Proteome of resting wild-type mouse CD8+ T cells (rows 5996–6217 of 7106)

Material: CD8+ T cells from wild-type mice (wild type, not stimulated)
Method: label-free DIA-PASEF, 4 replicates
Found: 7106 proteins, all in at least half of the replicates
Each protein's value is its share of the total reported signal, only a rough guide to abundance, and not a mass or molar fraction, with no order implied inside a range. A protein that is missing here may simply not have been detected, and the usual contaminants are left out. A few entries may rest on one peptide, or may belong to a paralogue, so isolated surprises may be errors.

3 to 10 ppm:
Acyl-Coenzyme A dehydrogenase family, member 12 (Acad12)
Fatty acid CoA ligase Acsl3 (Acsl3)
Adhesion G-protein coupled receptor G5 (Adgrg5)
Axin interactor, dorsalization-associated protein (Aida)
A-kinase anchor protein 1, mitochondrial (Akap1)
RAC-gamma serine/threonine-protein kinase (Akt3)
UDP-N-acetylglucosamine transferase subunit ALG14 (Alg14)
Probable RNA/DNA demethylase ALKBH6 (Alkbh6)
AMMECR1-like protein (Ammecr1l)
Anaphase-promoting complex subunit 10 (Anapc10)
Ankyrin repeat and IBR domain-containing protein 1 (Ankib1)
Ankyrin repeat domain-containing protein 39 (Ankrd39)
Anthrax toxin receptor 2 (Antxr2)
AP1AR (Ap1ar)
Amyloid protein-binding protein 2 (Appbp2)
Ankyrin repeat and SOCS box protein 3 (Asb3)
Ankyrin repeat and SOCS box protein 6 (Asb6)
All-trans retinoic acid-induced differentiation factor (Atraid)
Ubiquitin carboxyl-terminal hydrolase BAP1 (Bap1)
HMG box transcription factor BBX (Bbx)
BCLAF1 and THRAP3 family member 3 (Bclaf3)
RecQ-like DNA helicase BLM (Blm)
Biogenesis of lysosome-related organelles complex 1 subunit 1 (Bloc1s1)
Biogenesis of lysosome-related organelles complex 1 subunit 4 (Bloc1s4)
BLOC-1-related complex subunit 7 (Borcs7)
Calcitonin gene-related peptide type 1 receptor (Calcrl)
Cullin-associated NEDD8-dissociated protein 2 (Cand2)
Caveolae-associated protein 1 (Cavin1)
Chromobox protein homolog 6 (Cbx6)
Coiled-coil domain-containing protein 69 (Ccdc69)
Cyclin-T2 (Ccnt2)
Centriolar coiled-coil protein of 110 kDa (Ccp110)
T-cell surface protein tactile (Cd96)
CDAN1-interacting nuclease 1 (Cdin1)
Cysteine-rich DPF motif domain-containing protein 1 (Cdpf1)
Protein CEBPZOS (Cebpzos)
Centromere protein Q (Cenpq)
Ceramide synthase 4 (Cers4)
Cyclic GMP-AMP synthase (Cgas)
Serine/threonine-protein kinase Chk2 (Chek2)
E3 ubiquitin-protein ligase CHFR (Chfr)
CTF18, chromosome transmission fidelity factor 18 (Chtf18)
Chymase (Cma1)
CCR4-NOT transcription complex subunit 6 (Cnot6)
Collagen alpha-2(IV) chain (Col4a2)
EF-hand calcium-binding domain-containing protein 4B (Cracr2a)
Death domain-containing protein CRADD (Cradd)
cAMP-responsive element-binding protein-like 2 (Crebl2)
Crystallin beta-gamma domain containing 1 (Crybg1)
Cytoplasmic FMR1-interacting protein (Cyfip1)
Putative hydrolase DDAH2 (Ddah2)
RNA helicase (Ddx19b)
Probable ATP-dependent RNA helicase DDX59 (Ddx59)
GATOR1 complex protein DEPDC5 (Depdc5)
Diacylglycerol kinase delta (Dgkd)
Dehydrogenase/reductase SDR family member 13 (Dhrs13)
Dedicator of cytokinesis 9 (Dock9)
Deoxyhypusine hydroxylase (Dohh)
EEIG family member 2 (Eeig2)
Etoposide-induced protein 2.4 (Ei24)
Structure-specific endonuclease subunit EME2 (Eme2)
Endonuclease domain-containing 1 protein (Endod1)
EGF domain-specific O-linked N-acetylglucosamine transferase (Eogt)
Erlin-1 (Erlin1)
Protein FAM210B, mitochondrial (Fam210b)
Tumor necrosis factor receptor superfamily member 6 (Fas)
F-box/LRR-repeat protein 15 (Fbxl15)
F-box only protein 42 (Fbxo42)
IgG receptor FcRn large subunit p51 (Fcgrt)
Four and a half LIM domains protein 2 (Fhl2)
Choline/ethanolamine transporter FLVCR1 (Flvcr1)
FYVE and coiled-coil domain-containing protein 1 (Fyco1)
Guanylate-binding protein 10 (Gbp10)
Glucose-fructose oxidoreductase domain-containing protein 2 (Gfod2)
Glutaredoxin-2, mitochondrial (Glrx2)
E3 ubiquitin-protein ligase RNF8 (Gm28043)
Vasculin-like protein 1 (Gpbp1l1)
GTP-binding protein 10 (Gtpbp10)
GTP-binding protein 2 (Gtpbp2)
Histocompatibility 2, blastocyst (H2-Bl)
E3 ubiquitin-protein ligase HACE1 (Hace1)
2-hydroxyacyl-CoA lyase 1 (Hacl1)
HECT and RLD domain containing E3 ubiquitin protein ligase family member 1 (Herc1)
Hexokinase-2 (Hk2)
Heme oxygenase 1 (Hmox1)
Intraflagellar transport 140 (Ift140)
Intraflagellar transport protein 80 homolog (Ift80)
Inflammation and lipid regulator with UBA-like and NBR1-like domains (Ilrun)
Inositol hexakisphosphate kinase 1 (Ip6k1)
Integrin alpha-6 (Itga6)
Integral membrane protein 2B (Itm2b)
Cysteine-rich protein 2-binding protein (Kat14)
Lysine-specific demethylase 4C (Kdm4c)
Kelch-like protein 42 (Klhl42)
Inactive histone-lysine N-methyltransferase 2E (Kmt2e)
KICSTOR complex protein kaptin (Kptn)
Protein lin-54 homolog (Lin54)
Hormone-sensitive lipase (Lipe)
Leucine-rich repeat-containing protein 14 (Lrrc14)
Protein LSM14 homolog B (Lsm14b)
Lymphotoxin-beta (Ltb)
Lymphocyte antigen 6E (Ly6e)
LysM and putative peptidoglycan-binding domain-containing protein 1 (Lysmd1)
Amine oxidase [flavin-containing] A (Maoa)
Mitogen-activated protein kinase 7 (Mapk7)
Mediator of RNA polymerase II transcription subunit 19 (Med19)
Alpha-1,6-mannosylglycoprotein 6-beta-N-acetylglucosaminyltransferase A (Mgat5)
Mitochondrial dynamics protein MID51 (Mief1)
MLX interacting protein (Mlxip)
Membrane magnesium transporter 2 (Mmgt2)
Motile sperm domain-containing protein 2 (Mospd2)
Myosin phosphatase Rho interacting protein (Mprip)
Small ribosomal subunit protein uS10m (Mrps10)
Mitochondrial ribosomal protein S36 (Mrps36)
Murinoglobulin-1 (Mug1)
Myosin-10 (Myh10)
Myosin regulatory light chain 12B (Myl12b)
Deubiquitinase MYSM1 (Mysm1)
Protein NATD1 (Natd1)
Non-SMC condensin I complex, subunit G (Ncapg)
Condensin-2 complex subunit G2 (Ncapg2)
Condensin complex subunit 2 (Ncaph)
Nck-associated protein 1 (Nckap1)
NADPH-dependent diflavin oxidoreductase 1 (Ndor1)
Endonuclease III-like protein 1 (Nthl1)
2-oxoglutarate and iron-dependent oxygenase domain-containing protein 3 (Ogfod3)
Oxysterol-binding protein-related protein 10 (Osbpl10)
P2R1A-PPP2R2A-interacting phosphatase regulator 1 (Pabir1)
Peroxisome assembly protein 12 (Pex12)
Peroxisomal ATPase PEX6 (Pex6)
E3 SUMO-protein ligase PIAS4 (Pias4)
GPI ethanolamine phosphate transferase 3, catalytic subunit (Pigo)
Phosphatidylinositol 3-kinase regulatory subunit beta (Pik3r2)
Type 1 phosphatidylinositol 4,5-bisphosphate 4-phosphatase (Pip4p1)
Plakophilin-1 (Pkp1)
Lysosomal phospholipase A and acyltransferase (Pla2g15)
Pleckstrin (Plek)
Phosphomevalonate kinase (Pmvk)
DNA polymerase epsilon subunit 2 (Pole2)
DNA-directed RNA polymerase III subunit RPC8 (Polr3h)
Serine/threonine-protein phosphatase 6 regulatory subunit 2 (Ppp6r2)
Prickle planar cell polarity protein 3 (Prickle3)
Mitochondrial ribonuclease P catalytic subunit (Prorp)
Uncharacterized protein C15orf61 homolog (Q0VG49)
R3H and coiled-coil domain-containing protein 1 (R3hcc1)
Rab GTPase-activating protein 1-like (Rabgap1l)
Ral GTPase-activating protein subunit alpha-2 (Ralgapa2)
RB1-inducible coiled-coil protein 1 (Rb1cc1)
RAB11 binding and LisH domain, coiled-coil and HEAT repeat containing (Relch)
Serine/threonine-protein kinase RIO2 (Riok2)
Receptor-interacting serine/threonine-protein kinase 2 (Ripk2)
RNA ligase 1 (Rlig1)
E3 ubiquitin-protein ligase RNF185 (Rnf185)
E3 ubiquitin-protein ligase RNF5 (Rnf5)
Ribonuclease P protein subunit p21 (Rpp21)
RING finger and SPRY domain-containing protein 1 (Rspry1)
Rotatin (Rttn)
Protein S100-A10 (S100a10)
Short coiled-coil protein (Scoc)
Sec24 related gene family, member D (S. cerevisiae) (Sec24d)
Serine hydrolase-like protein (Serhl)
Protein SHQ1 homolog (Shq1)
Src-like-adapter (Sla)
Mitochondrial coenzyme A transporter SLC25A42 (Slc25a42)
Equilibrative nucleoside transporter 3 (Slc29a3)
Schlafen family member 2 (Slfn2)
U11/U12 small nuclear ribonucleoprotein 35 kDa protein (Snrnp35)
Sterol O-acyltransferase 1 (Soat1)
Sorbin and SH3 domain containing 1 (Sorbs1)
Spindlin interactor and repressor of chromatin-binding protein (Spindoc)
Serine racemase (Srr)
CMP-N-acetylneuraminate-beta-galactosamide-alpha-2,3-sialyltransferase 1 (St3gal1)
Serine/threonine-protein kinase STK11 (Stk11)
Serine/threonine-protein kinase 38-like (Stk38l)
SURP and G-patch domain-containing protein 2 (Sugp2)
Formylglycine-generating enzyme (Sumf1)
TATA box-binding protein-associated factor RNA polymerase I subunit A (Taf1a)
TATA box-binding protein-associated factor RNA polymerase I subunit B (Taf1b)
TATA-box binding protein associated factor 4b (Taf4b)
T-box transcription factor TBX21 (Tbx21)
Trichoplein keratin filament-binding protein (Tchp)
Dimethyladenosine transferase 1, mitochondrial (Tfb1m)
Alpha-globin transcription factor CP2 (Tfcp2)
Transforming growth factor-beta receptor-associated protein 1 (Tgfbrap1)
Metalloproteinase inhibitor 3 (Timp3)
Tight junction-associated protein 1 (Tjap1)
Transmembrane protein 50A (Tmem50a)
Tumor necrosis factor receptor superfamily member 26 (Tnfrsf26)
Mitochondrial import receptor subunit TOM6 homolog (Tomm6)
DNA topoisomerase 3-alpha (Top3a)
DNA topoisomerase 2-binding protein 1 (Topbp1)
Thymocyte selection-associated high mobility group box protein TOX (Tox)
E3 ubiquitin-protein ligase TRAF7 (Traf7)
Tripartite motif-containing protein 59 (Trim59)
Cdc42-interacting protein 4 (Trip10)
18S rRNA aminocarboxypropyltransferase (Tsr3)
Thiosulfate sulfurtransferase/rhodanese-like domain-containing protein 3 (Tstd3)
Tubulin alpha chain-like 3 (Tubal3)
Thioredoxin, mitochondrial (Txn2)
Ubiquitin-conjugating enzyme E2 B (Ube2b)
Ubiquitin-conjugating enzyme E2 S (Ube2s)
UDP-glucose 6-dehydrogenase (Ugdh)
Transcription cofactor vestigial-like protein 4 (Vgll4)
Vacuolar ATPase assembly protein VMA12 (Vma12)
WD and tetratricopeptide repeats protein 1 (Wdtc1)
Xanthine dehydrogenase/oxidase (Xdh)
DNA repair protein complementing XP-A cells homolog (Xpa)
Carbohydrate deacetylase (Ydjc)
Protein YIPF6 (Yipf6)
Zinc finger CCCH type containing 7 A (Zc3h7a)
Zinc finger CCHC domain-containing protein 2 (Zcchc2)
Palmitoyltransferase ZDHHC21 (Zdhhc21)
Zinc finger protein 280B (Zfp280b)
Zinc finger protein 64 (Zfp64)
Zinc finger protein with KRAB and SCAN domains 1 (Zkscan1)
Zinc finger matrin type 3 (Zmat3)
Zinc finger protein 219 (Znf219)
Zinc finger protein 263 (Znf263)
Zinc finger protein 276 (Znf276)
Zinc finger protein 583 (Znf583)
U2 small nuclear ribonucleoprotein auxiliary factor 35 kDa subunit-related protein 2-like (Zrsr2-ps1)
ZZ-type zinc finger-containing protein 3 (Zzz3)